## Ppp2r1a, Protein phosphatase 2 scaffold subunit A alpha, Rattus norvegicus

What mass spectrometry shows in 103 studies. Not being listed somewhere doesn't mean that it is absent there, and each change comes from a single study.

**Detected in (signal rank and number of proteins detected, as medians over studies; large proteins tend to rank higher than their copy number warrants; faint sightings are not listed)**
frontal cortex: rank 110 of 5800 (2 studies, 76 to 140)
cortical neurons: rank 88 of 3300 (2 studies, 54 to 120)
oligodendrocyte precursor cells: rank 92 of 3400 (1 study)
cerebellar white matter: rank 130 of 4900 (1 study)
cardiac fibroblasts: rank 100 of 2800 (1 study)
cerebellum molecular layer: rank 140 of 5100 (1 study)
neocortex: rank 120 of 3300 (1 study)
medial amygdala: rank 150 of 4500 (1 study)
right atrium: rank 180 of 5700 (1 study)
left atrium: rank 180 of 5600 (1 study)
medial prefrontal cortex: rank 160 of 4500 (1 study)
hippocampus: rank 170 of 4400 (9 studies, middle half 140 to 240)
neurointermediate lobe of pituitary: rank 220 of 7400 (2 studies)
cultured neuronal cells: rank 210 of 6300 (1 study)
nucleus accumbens: rank 220 of 5900 (2 studies, 120 to 320)
right ventricle: rank 210 of 5300 (1 study)
INS-1 cells: rank 200 of 5000 (1 study)
INS-1E cells: rank 230 of 6300 (2 studies, 180 to 280)
cardiomyocytes: rank 180 of 4000 (3 studies, 89 to 250)
spinal cord: rank 250 of 6700 (2 studies, 240 to 250)
lung: rank 270 of 7600 (2 studies, 200 to 340)
thymus: rank 190 of 3800 (1 study)
left ventricle: rank 230 of 5400 (1 study)
brain: rank 180 of 3300 (5 studies, 81 to 350)
visual cortex: rank 160 of 1900 (1 study)
astrocytes: rank 170 of 2200 (2 studies, 110 to 230)
primitive heart tube: rank 320 of 7100 (1 study)
Sertoli cells: rank 260 of 4400 (1 study)
cardiomyocyte-neuron co-culture: rank 200 of 2500 (1 study)
cerebral cortex: rank 270 of 3900 (1 study)
RCS cells: rank 260 of 3400 (1 study)
ovary: rank 230 of 2400 (1 study)
R28 cells: rank 300 of 4200 (1 study)
cerebrospinal fluid: rank 150 of 990 (1 study)
trigeminal ganglion: rank 330 of 4800 (1 study)
prostate: rank 310 of 3900 (1 study)
heart primordium: rank 430 of 7200 (1 study)
heart left ventricle: rank 310 of 3300 (5 studies, 230 to 420)
NR8383 cells: rank 420 of 6000 (1 study)
heart: rank 310 of 3200 (10 studies, middle half 270 to 360)
spinal dorsal horn: rank 230 of 1700 (1 study)
PC12 cells: rank 350 of 3700 (2 studies, 270 to 430)
ependymal cells: rank 200 of 1100 (1 study)
skeletal muscle: rank 350 of 3400 (1 study)
colon: rank 260 of 1800 (1 study)
C6 cells: rank 180 of 770 (1 study)
cochlea: rank 300 of 2000 (1 study)
retina: rank 130 of 350 (1 study)
bone marrow mesenchymal stromal cells: rank 590 of 7300 (1 study)
plantaris muscle: rank 260 of 1100 (1 study)
kidney: rank 760 of 6200 (4 studies, 360 to 1000)
atrial cardiomyocytes: rank 650 of 4400 (1 study)
liver: rank 610 of 3600 (8 studies, middle half 470 to 660)
glomerulus: rank 830 of 6200 (1 study)
testis: rank 770 of 4400 (2 studies, 570 to 970)
tibialis anterior muscle: rank 300 of 640 (1 study)
blood: rank 440 of 1400 (1 study)
spermatids: rank 810 of 4200 (1 study)
spermatocytes: rank 830 of 4300 (1 study)
liver microtissues: rank 390 of 880 (1 study)
kidney tubules: rank 1100 of 5900 (1 study)
bronchoalveolar lavage fluid: rank 490 of 1100 (1 study)
primary hepatocytes: rank 710 of 2200 (1 study)
urine: rank 880 of 1900 (1 study)
biotube graft: rank 1000 of 1600 (1 study)
submandibular gland: rank 3000 of 4700 (1 study)

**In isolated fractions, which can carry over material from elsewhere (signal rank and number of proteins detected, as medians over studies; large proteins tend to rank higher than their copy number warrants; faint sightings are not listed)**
INS-1E cells, cytoplasm: rank 91 of 6800 (1 study)
frontal cortex, synaptosomes: rank 200 of 6700 (1 study)
striatum, membranes: rank 140 of 2400 (1 study)
hippocampus, synaptosomes: rank 150 of 2100 (1 study)
INS-1E cells, nucleus: rank 330 of 9300 (1 study)
cultured neuronal cells, culture medium: rank 190 of 2900 (1 study)
L6 myoblasts, membranes: rank 420 of 6200 (1 study)
hippocampus, synaptoneurosomes: rank 340 of 3800 (1 study)
INS-1E cells, membranes: rank 640 of 9300 (1 study)
right ventricle, mitochondria: rank 500 of 2500 (1 study)
outer renal cortex, depleted of abundant proteins: rank 420 of 1500 (1 study)
liver, microsomes: rank 1300 of 5400 (1 study)

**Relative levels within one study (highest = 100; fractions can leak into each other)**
brain 100, kidney 37, testis 36, liver 34
fractions of INS-1E cells: cytoplasm 100, whole 44, nucleus 41, membranes 13

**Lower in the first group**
neonatal rat ventricular myocytes in culture; Tbx18 transduction vs GFP transduction: 1.3× (n=5)

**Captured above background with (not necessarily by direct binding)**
anti-AKAP2 immunoprecipitations from primary rat cardiac fibroblasts; AKAP2 immunoprecipitation vs control IgG: 16× (n=3)
streptavidin pull-downs from adult rat cardiomyocytes expressing Cavβ2b-V5-APEX2, treated with biotin-phenol; biotinylated (+H2O2) vs non-activated (-H2O2) Cavβ2b-APEX2 pull-down: quantified only in with H2O2 (n=3)
RFP-Trap pull-downs from neonatal rat ventricular myocytes; PDE3A1-mCherry pull-down vs mCherry alone: 2.3× (n=3)
RFP-Trap pull-downs from neonatal rat ventricular myocytes; PDE3A2-mCherry pull-down vs mCherry alone: 3.9× (n=3)

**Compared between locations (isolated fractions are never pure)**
Rattus norvegicus brain; synaptic vesicle fraction vs synaptosome fraction: 65× lower (n=3)
Rattus norvegicus; brain vs liver: 2.9× higher (n=3)
Rattus norvegicus; C6 glioma cells vs astrocytes: 1.7× lower (n=11)
femoral bone tissue of rats; defect callus with scaffold vs contralateral bone, diabetic rats, 21 days: 1.5× lower (n=4)
Rattus norvegicus INS-1E cells; cytoplasm vs total lysate: 1.8× higher (n=3)
Rattus norvegicus INS-1E cells; membrane fraction vs total lysate: 4.2× lower (n=3)
Rattus norvegicus; leg muscle vs kidney: 1.6× higher (n=4)